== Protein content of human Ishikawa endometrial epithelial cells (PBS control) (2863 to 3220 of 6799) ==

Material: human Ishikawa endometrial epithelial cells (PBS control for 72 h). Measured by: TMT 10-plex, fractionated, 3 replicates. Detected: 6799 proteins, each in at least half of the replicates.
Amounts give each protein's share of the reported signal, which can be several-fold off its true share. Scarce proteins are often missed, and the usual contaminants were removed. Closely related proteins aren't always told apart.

Rank	Gene	Protein name	Share (ppm)
2863	GRWD1	Glutamate-rich WD repeat-containing protein 1	47
2864	TBC1D24	TBC1 domain family member 24	47
2865	DNAJB14	DnaJ homolog subfamily B member 14	47
2866	UFM1	Ubiquitin-fold modifier 1	47
2867	NT5DC3	5'-nucleotidase domain-containing protein 3	47
2868	VAMP2	Vesicle-associated membrane protein 2	47
2869	RING1	E3 ubiquitin-protein ligase RING1	47
2870	EML2	Echinoderm microtubule-associated protein-like 2	47
2871	CD109	CD109 antigen	47
2872	TLK1	Serine/threonine-protein kinase tousled-like 1	47
2873	TOX4	TOX high mobility group box family member 4	47
2874	APOO	MICOS complex subunit MIC26	47
2875	GCDH	Glutaryl-CoA dehydrogenase, mitochondrial	47
2876	SEPTIN10	Septin-10	47
2877	TRMT1	tRNA (guanine(26)-N(2))-dimethyltransferase	47
2878	NEU1	Sialidase-1	47
2879	SCD5	Stearoyl-CoA desaturase 5	47
2880	TOM1L1	TOM1-like protein 1	47
2881	WASHC5	WASH complex subunit 5	47
2882	OXA1L	Mitochondrial inner membrane protein OXA1L	47
2883	SPCS3	Signal peptidase complex subunit 3	47
2884	EXOSC9	Exosome complex component RRP45	47
2885	NCOR1	Nuclear receptor corepressor 1	46
2886	THEM6	Protein THEM6	46
2887	ACBD3	Golgi resident protein GCP60	46
2888	PRIM2	DNA primase large subunit	46
2889	ARIH2	E3 ubiquitin-protein ligase ARIH2	46
2890	PRKRIP1	PRKR-interacting protein 1	46
2891	NRBP1	Nuclear receptor-binding protein	46
2892	DHX37	Probable ATP-dependent RNA helicase DHX37	46
2893	SLC16A3	Monocarboxylate transporter 4	46
2894	MRPL1	Large ribosomal subunit protein uL1m	46
2895	UCK2	Uridine-cytidine kinase 2	46
2896	CCDC91	Coiled-coil domain-containing protein 91	46
2897	EIF2AK4	eIF-2-alpha kinase GCN2	46
2898	POGLUT1	Protein O-glucosyltransferase 1	46
2899	KAT7	Histone acetyltransferase KAT7	46
2900	RDH14	Retinol dehydrogenase 14	46
2901	PINX1	PIN2/TERF1-interacting telomerase inhibitor 1	46
2902	MYCBP2	E3 ubiquitin-protein ligase MYCBP2	46
2903	RRAS2	Ras-related protein R-Ras2	46
2904	HIRIP3	HIRA-interacting protein 3	46
2905	RAB6B	Ras-related protein Rab-6B	45
2906	MRTFB	Myocardin-related transcription factor B	45
2907	TRIM33	E3 ubiquitin-protein ligase TRIM33	45
2908	ANKS1A	Ankyrin repeat and SAM domain-containing protein 1A	45
2909	MPDZ	Multiple PDZ domain protein	45
2910	EMC8	ER membrane protein complex subunit 8	45
2911	PKN1	Serine/threonine-protein kinase N1	45
2912	TMEM230	Transmembrane protein 230	45
2913	SSBP1	Single-stranded DNA-binding protein, mitochondrial	45
2914	INTS10	Integrator complex subunit 10	45
2915	GNA13	Guanine nucleotide-binding protein subunit alpha-13	45
2916	UTP3	Something about silencing protein 10	45
2917	VEZF1	Vascular endothelial zinc finger 1	45
2918	PRKCZ	Protein kinase C zeta type	45
2919	GALM	Galactose mutarotase	45
2920	SMARCAL1	SWI/SNF-related matrix-associated actin-dependent regulator of chromatin subfamily A-like protein 1	45
2921	TBC1D4	TBC1 domain family member 4	45
2922	GOSR1	Golgi SNAP receptor complex member 1	45
2923	CCDC88A	Girdin	45
2924	NECTIN2	Nectin-2	45
2925	LYRM4	LYR motif-containing protein 4	45
2926	ATP6V0A2	V-type proton ATPase 116 kDa subunit a 2	45
2927	GLO1	Lactoylglutathione lyase	45
2928	NSRP1	Nuclear speckle splicing regulatory protein 1	45
2929	MACROH2A2	Core histone macro-H2A.2	44
2930	POLE	DNA polymerase epsilon catalytic subunit A	44
2931	MCM3AP	Germinal-center associated nuclear protein	44
2932	ARMC1	Armadillo repeat-containing protein 1	44
2933	FIS1	Mitochondrial fission 1 protein	44
2934	SPINT2	Kunitz-type protease inhibitor 2	44
2935	ZFAND1	AN1-type zinc finger protein 1	44
2936	GLA	Alpha-galactosidase A	44
2937	NADK2	NAD kinase 2, mitochondrial	44
2938	MOB2	MOB kinase activator 2	44
2939	AS3MT	Arsenite methyltransferase	44
2940	NUDT4B	Diphosphoinositol polyphosphate phosphohydrolase NUDT4B	44
2941	ATAD1	Outer mitochondrial transmembrane helix translocase	44
2942	DCAKD	Dephospho-CoA kinase domain-containing protein	44
2943	ATF1	Cyclic AMP-dependent transcription factor ATF-1	44
2944	NPM3	Nucleoplasmin-3	44
2945	WDFY1	WD repeat and FYVE domain-containing protein 1	44
2946	GMPPA	Mannose-1-phosphate guanylyltransferase regulatory subunit alpha	44
2947	ZDHHC20	Palmitoyltransferase ZDHHC20	44
2948	MED27	Mediator of RNA polymerase II transcription subunit 27	44
2949	RRP1	Ribosomal RNA processing protein 1 homolog A	44
2950	OGFOD1	Prolyl 3-hydroxylase OGFOD1	44
2951	EXOSC6	Exosome complex component MTR3	44
2952	CD47	Leukocyte surface antigen CD47	44
2953	XXYLT1	Xyloside xylosyltransferase 1	44
2954	STK10	Serine/threonine-protein kinase 10	44
2955	CFAP20	Cilia- and flagella-associated protein 20	44
2956	GLIPR2	Golgi-associated plant pathogenesis-related protein 1	44
2957	EHHADH	Peroxisomal bifunctional enzyme	44
2958	NCAPG2	Condensin-2 complex subunit G2	44
2959	OGDHL	2-oxoglutarate dehydrogenase-like, mitochondrial	44
2960	KIF22	Kinesin-like protein KIF22	44
2961	CAPZA2	F-actin-capping protein subunit alpha-2	43
2962	PTDSS1	Phosphatidylserine synthase 1	43
2963	PDPR	Pyruvate dehydrogenase phosphatase regulatory subunit, mitochondrial	43
2964	TACSTD2	Tumor-associated calcium signal transducer 2	43
2965	HSPA13	Heat shock 70 kDa protein 13	43
2966	HACL1	2-hydroxyacyl-CoA lyase 1	43
2967	NMNAT1	Nicotinamide/nicotinic acid mononucleotide adenylyltransferase 1	43
2968	FYCO1	FYVE and coiled-coil domain-containing protein 1	43
2969	MELTF	Melanotransferrin	43
2970	NVL	Nuclear valosin-containing protein-like	43
2971	AP2A2	AP-2 complex subunit alpha-2	43
2972	PSME4	Proteasome activator complex subunit 4	43
2973	MBNL1	Muscleblind-like protein 1	43
2974	NUF2	Kinetochore protein Nuf2	43
2975	SEL1L	Protein sel-1 homolog 1	43
2976	MRPS6	Small ribosomal subunit protein bS6m	43
2977	EMD	Emerin	43
2978	KATNA1	Katanin p60 ATPase-containing subunit A1	43
2979	ATAD2	ATPase family AAA domain-containing protein 2	43
2980	DTD1	D-aminoacyl-tRNA deacylase 1	43
2981	USP36	Ubiquitin carboxyl-terminal hydrolase 36	43
2982	HM13	Signal peptide peptidase	43
2983	CC2D1B	Coiled-coil and C2 domain-containing protein 1B	43
2984	SCAMP2	Secretory carrier-associated membrane protein 2	43
2985	ZC3H4	Zinc finger CCCH domain-containing protein 4	43
2986	CHD2	Chromodomain-helicase-DNA-binding protein 2	43
2987	NUP43	Nucleoporin Nup43	43
2988	PCF11	Pre-mRNA cleavage complex 2 protein Pcf11	43
2989	ARFGAP1	ADP-ribosylation factor GTPase-activating protein 1	43
2990	CRKL	Crk-like protein	42
2991	MRPS26	Small ribosomal subunit protein mS26	42
2992	MTRFR	Mitochondrial translation release factor in rescue	42
2993	GATB	Glutamyl-tRNA(Gln) amidotransferase subunit B, mitochondrial	42
2994	SH3BP1	SH3 domain-binding protein 1	42
2995	TTK	Dual specificity protein kinase TTK	42
2996	CHAF1A	Chromatin assembly factor 1 subunit A	42
2997	KIF23	Kinesin-like protein KIF23	42
2998	TOP3A	DNA topoisomerase 3-alpha	42
2999	RABGGTA	Geranylgeranyl transferase type-2 subunit alpha	42
3000	PXMP4	Peroxisomal membrane protein 4	42
3001	EPS8	Epidermal growth factor receptor kinase substrate 8	42
3002	RIOK3	Serine/threonine-protein kinase RIO3	42
3003	DCP1B	mRNA-decapping enzyme 1B	42
3004	EHMT1	Histone-lysine N-methyltransferase EHMT1	42
3005	SPR	Sepiapterin reductase	42
3006	CD44	CD44 antigen	42
3007	TOR1B	Torsin-1B	42
3008	PDLIM1	PDZ and LIM domain protein 1	42
3009	MRPL55	Large ribosomal subunit protein mL55	42
3010	NMRAL1	NmrA-like family domain-containing protein 1	42
3011	HERC2	E3 ubiquitin-protein ligase HERC2	42
3012	CHM	Rab proteins geranylgeranyltransferase component A 1	42
3013	ANKHD1	Ankyrin repeat and KH domain-containing protein 1	42
3014	SRPK2	SRSF protein kinase 2	42
3015	CDCP1	CUB domain-containing protein 1	42
3016	NELFCD	Negative elongation factor C/D	42
3017	GNG12	Guanine nucleotide-binding protein G(I)/G(S)/G(O) subunit gamma-12	42
3018	NIBAN1	Protein Niban 1	42
3019	METTL16	RNA N(6)-adenosine-methyltransferase METTL16	42
3020	NFYA	Nuclear transcription factor Y subunit alpha	42
3021	GLYR1	Cytokine-like nuclear factor N-PAC	41
3022	APIP	Methylthioribulose-1-phosphate dehydratase	41
3023	PARD3	Partitioning defective 3 homolog	41
3024	CNOT9	CCR4-NOT transcription complex subunit 9	41
3025	TMED5	Transmembrane emp24 domain-containing protein 5	41
3026	PRKCD	Protein kinase C delta type	41
3027	NCEH1	Neutral cholesterol ester hydrolase 1	41
3028	SUDS3	Sin3 histone deacetylase corepressor complex component SDS3	41
3029	OPLAH	5-oxoprolinase	41
3030	TFB2M	Dimethyladenosine transferase 2, mitochondrial	41
3031	TTC38	Tetratricopeptide repeat protein 38	41
3032	STX18	Syntaxin-18	41
3033	BDH2	Dehydrogenase/reductase SDR family member 6	41
3034	FOCAD	Focadhesin	41
3035	NEDD4L	E3 ubiquitin-protein ligase NEDD4-like	41
3036	MRPL32	Large ribosomal subunit protein bL32m	41
3037	NDUFA12	NADH dehydrogenase [ubiquinone] 1 alpha subcomplex subunit 12	41
3038	EIF2B5	Translation initiation factor eIF2B subunit epsilon	41
3039	HOOK2	Protein Hook homolog 2	41
3040	GXYLT1	Glucoside xylosyltransferase 1	41
3041	ARFIP2	Arfaptin-2	41
3042	ARF5	ADP-ribosylation factor 5	41
3043	ANKMY2	Ankyrin repeat and MYND domain-containing protein 2	41
3044	TTC4	Tetratricopeptide repeat protein 4	41
3045	MRPL41	Large ribosomal subunit protein mL41	41
3046	KLC3	Kinesin light chain 3	41
3047	WDR48	WD repeat-containing protein 48	40
3048	KMT2C	Histone-lysine N-methyltransferase 2C	40
3049	SNRNP27	U4/U6.U5 small nuclear ribonucleoprotein 27 kDa protein	40
3050	MRPS23	Small ribosomal subunit protein mS23	40
3051	CYBA	Cytochrome b-245 light chain	40
3052	CCDC86	Coiled-coil domain-containing protein 86	40
3053	GTF2F1	General transcription factor IIF subunit 1	40
3054	GPALPP1	GPALPP motifs-containing protein 1	40
3055	HID1	Protein HID1	40
3056	FXR2	RNA-binding protein FXR2	40
3057	SEC24B	Protein transport protein Sec24B	40
3058	GNL3L	Guanine nucleotide-binding protein-like 3-like protein	40
3059	SLC12A7	Solute carrier family 12 member 7	40
3060	CHCHD6	MICOS complex subunit MIC25	40
3061	MRPL58	Large ribosomal subunit protein mL62	40
3062	EPS8L1	Epidermal growth factor receptor kinase substrate 8-like protein 1	40
3063	ACSS3	Acyl-CoA synthetase short-chain family member 3, mitochondrial	40
3064	WDR76	WD repeat-containing protein 76	40
3065	SRBD1	S1 RNA-binding domain-containing protein 1	40
3066	INPP1	Inositol polyphosphate 1-phosphatase	40
3067	VPS16	Vacuolar protein sorting-associated protein 16 homolog	40
3068	SPIN1	Spindlin-1	40
3069	RMDN3	Regulator of microtubule dynamics protein 3	40
3070	HELLS	Lymphoid-specific helicase	40
3071	SVIP	Small VCP/p97-interacting protein	40
3072	NUBP1	Cytosolic Fe-S cluster assembly factor NUBP1	40
3073	CAMK2D	Calcium/calmodulin-dependent protein kinase type II subunit delta	40
3074	ARPP19	cAMP-regulated phosphoprotein 19	40
3075	ENDOD1	Endonuclease domain-containing 1 protein	40
3076	VKORC1L1	Vitamin K epoxide reductase complex subunit 1-like protein 1	40
3077	CHEK2	Serine/threonine-protein kinase Chk2	40
3078	MAIP1	m-AAA protease-interacting protein 1, mitochondrial	40
3079	SNIP1	Smad nuclear-interacting protein 1	40
3080	POLR1G	DNA-directed RNA polymerase I subunit RPA34	40
3081	DDX52	Probable ATP-dependent RNA helicase DDX52	39
3082	HOMER1	Homer protein homolog 1	39
3083	GCLM	Glutamate--cysteine ligase regulatory subunit	39
3084	MBD2	Methyl-CpG-binding domain protein 2	39
3085	GNE	Bifunctional UDP-N-acetylglucosamine 2-epimerase/N-acetylmannosamine kinase	39
3086	CLDN3	Claudin-3	39
3087	SLU7	Pre-mRNA-splicing factor SLU7	39
3088	SEC22A	Vesicle-trafficking protein SEC22a	39
3089	SMAD2	Mothers against decapentaplegic homolog 2	39
3090	TBC1D23	TBC1 domain family member 23	39
3091	PRKAR2B	cAMP-dependent protein kinase type II-beta regulatory subunit	39
3092	SLC25A12	Electrogenic aspartate/glutamate antiporter SLC25A12, mitochondrial	39
3093	TMEM87A	Transmembrane protein 87A	39
3094	LRSAM1	E3 ubiquitin-protein ligase LRSAM1	39
3095	ESS2	Splicing factor ESS-2 homolog	39
3096	LAMTOR4	Ragulator complex protein LAMTOR4	39
3097	PPP1CC	Serine/threonine-protein phosphatase PP1-gamma catalytic subunit	39
3098	INSR	Insulin receptor	38
3099	STX12	Syntaxin-12	38
3100	SEMA4D	Semaphorin-4D	38
3101	SLC27A6	Long-chain fatty acid transport protein 6	38
3102	MRPL18	Large ribosomal subunit protein uL18m	38
3103	GAA	Lysosomal alpha-glucosidase	38
3104	COQ9	Ubiquinone biosynthesis protein COQ9, mitochondrial	38
3105	TBC1D9B	TBC1 domain family member 9B	38
3106	RRM2B	Ribonucleoside-diphosphate reductase subunit M2 B	38
3107	SYTL1	Synaptotagmin-like protein 1	38
3108	SGF29	SAGA-associated factor 29	38
3109	TAOK2	Serine/threonine-protein kinase TAO2	38
3110	CAPNS1	Calpain small subunit 1	38
3111	RIGI	Antiviral innate immune response receptor RIG-I	38
3112	SLC19A1	Reduced folate transporter	38
3113	TXLNG	Gamma-taxilin	38
3114	UCK1	Uridine-cytidine kinase 1	38
3115	MICAL2	[F-actin]-monooxygenase MICAL2	38
3116	ADI1	Acireductone dioxygenase	38
3117	KIF1C	Kinesin-like protein KIF1C	38
3118	NOL7	U3 small nucleolar RNA-associated protein NOL7	38
3119	UTP18	U3 small nucleolar RNA-associated protein 18 homolog	38
3120	NECAP1	Adaptin ear-binding coat-associated protein 1	38
3121	TSPAN10	Tetraspanin-10	38
3122	CHAC2	Glutathione-specific gamma-glutamylcyclotransferase 2	38
3123	CADM4	Cell adhesion molecule 4	38
3124	ZCCHC3	Zinc finger CCHC domain-containing protein 3	38
3125	POM121C	Nuclear envelope pore membrane protein POM 121C	38
3126	TRAPPC11	Trafficking protein particle complex subunit 11	38
3127	FANCD2	Fanconi anemia group D2 protein	38
3128	IRAK4	Interleukin-1 receptor-associated kinase 4	38
3129	CARHSP1	Calcium-regulated heat-stable protein 1	38
3130	DVL2	Segment polarity protein dishevelled homolog DVL-2	38
3131	MRPL16	Large ribosomal subunit protein uL16m	38
3132	TSC2	Tuberin	38
3133	SGTA	Small glutamine-rich tetratricopeptide repeat-containing protein alpha	38
3134	ACAD8	Isobutyryl-CoA dehydrogenase, mitochondrial	38
3135	MTX1	Metaxin-1	38
3136	CHD6	Chromodomain-helicase-DNA-binding protein 6	38
3137	MORF4L1	Mortality factor 4-like protein 1	38
3138	IRF2BP2	Interferon regulatory factor 2-binding protein 2	38
3139	CXADR	Coxsackievirus and adenovirus receptor	38
3140	EGLN1	Egl nine homolog 1	38
3141	MALT1	Mucosa-associated lymphoid tissue lymphoma translocation protein 1	37
3142	COG8	Conserved oligomeric Golgi complex subunit 8	37
3143	UGGT2	UDP-glucose:glycoprotein glucosyltransferase 2	37
3144	RAB11FIP1	Rab11 family-interacting protein 1	37
3145	DYRK1A	Dual specificity tyrosine-phosphorylation-regulated kinase 1A	37
3146	ACP1	Low molecular weight phosphotyrosine protein phosphatase	37
3147	HAPLN3	Hyaluronan and proteoglycan link protein 3	37
3148	PLBD2	Putative phospholipase B-like 2	37
3149	SLC1A4	Neutral amino acid transporter A	37
3150	ULBP2	UL16-binding protein 2	37
3151	GALC	Galactocerebrosidase	37
3152	AAAS	Aladin	37
3153	PPP1R18	Phostensin	37
3154	FASTKD2	FAST kinase domain-containing protein 2, mitochondrial	37
3155	MYO5B	Unconventional myosin-Vb	37
3156	EXOSC5	Exosome complex component RRP46	37
3157	IGSF8	Immunoglobulin superfamily member 8	37
3158	ZWILCH	Protein zwilch homolog	37
3159	ARL2	ADP-ribosylation factor-like protein 2	37
3160	DHODH	Dihydroorotate dehydrogenase (quinone), mitochondrial	37
3161	NEK7	Serine/threonine-protein kinase Nek7	37
3162	ERCC5	DNA excision repair protein ERCC-5	37
3163	XPNPEP3	Xaa-Pro aminopeptidase 3	37
3164	MAP2K6	Dual specificity mitogen-activated protein kinase kinase 6	37
3165	GOLT1B	Vesicle transport protein GOT1B	37
3166	STXBP4	Syntaxin-binding protein 4	37
3167	EVPL	Envoplakin	37
3168	PCCB	Propionyl-CoA carboxylase beta chain, mitochondrial	37
3169	PPP2CA	Serine/threonine-protein phosphatase 2A catalytic subunit alpha isoform	37
3170	TK1	Thymidine kinase, cytosolic	37
3171	CNNM3	Metal transporter CNNM3	37
3172	COPZ1	Coatomer subunit zeta-1	37
3173	EP400	E1A-binding protein p400	37
3174	ZNF512	Zinc finger protein 512	36
3175	DDHD1	Phospholipase DDHD1	36
3176	TMEM30A	Cell cycle control protein 50A	36
3177	MECOM	Histone-lysine N-methyltransferase MECOM	36
3178	PPP4C	Serine/threonine-protein phosphatase 4 catalytic subunit	36
3179	PSMC3IP	Homologous-pairing protein 2 homolog	36
3180	SGPP1	Sphingosine-1-phosphate phosphatase 1	36
3181	CCDC50	Coiled-coil domain-containing protein 50	36
3182	CAMSAP1	Calmodulin-regulated spectrin-associated protein 1	36
3183	RNASEH2B	Ribonuclease H2 subunit B	36
3184	CPSF4	Cleavage and polyadenylation specificity factor subunit 4	36
3185	RALB	Ras-related protein Ral-B	36
3186	DCUN1D5	DCN1-like protein 5	36
3187	UROD	Uroporphyrinogen decarboxylase	36
3188	TST	Thiosulfate sulfurtransferase	36
3189	ACSF2	Medium-chain acyl-CoA ligase ACSF2, mitochondrial	36
3190	HMG20A	High mobility group protein 20A	36
3191	BANF1	Barrier-to-autointegration factor	36
3192	VKORC1	Vitamin K epoxide reductase complex subunit 1	36
3193	ORC2	Origin recognition complex subunit 2	36
3194	MEAF6	Chromatin modification-related protein MEAF6	36
3195	VIPAS39	Spermatogenesis-defective protein 39 homolog	36
3196	HSPBP1	Hsp70-binding protein 1	36
3197	CRYL1	Lambda-crystallin homolog	36
3198	THOC6	THO complex subunit 6	36
3199	RSRC2	Arginine/serine-rich coiled-coil protein 2	36
3200	SHOC2	Leucine-rich repeat protein SHOC-2	36
3201	VPS36	Vacuolar protein-sorting-associated protein 36	36
3202	SQLE	Squalene monooxygenase	36
3203	VARS2	Valine--tRNA ligase, mitochondrial	36
3204	MEAK7	MTOR-associated protein MEAK7	36
3205	MAPK9	Mitogen-activated protein kinase 9	36
3206	FCHSD1	F-BAR and double SH3 domains protein 1	36
3207	TMSB4X	Thymosin beta-4	36
3208	SZRD1	SUZ RNA-binding domain-containing	36
3209	CENPB	Major centromere autoantigen B	36
3210	RETREG3	Reticulophagy regulator 3	36
3211	FAM120C	Constitutive coactivator of PPAR-gamma-like protein 2	36
3212	MOB4	MOB-like protein phocein	35
3213	PTMS	Parathymosin	35
3214	DUS3L	tRNA-dihydrouridine(47) synthase [NAD(P)(+)]-like	35
3215	ATPAF1	ATP synthase mitochondrial F1 complex assembly factor 1	35
3216	NXN	Nucleoredoxin	35
3217	TRAPPC8	Trafficking protein particle complex subunit 8	35
3218	NIP7	60S ribosome subunit biogenesis protein NIP7 homolog	35
3219	CRYZL1	Quinone oxidoreductase-like protein 1	35
3220	FCHSD2	F-BAR and double SH3 domains protein 2	35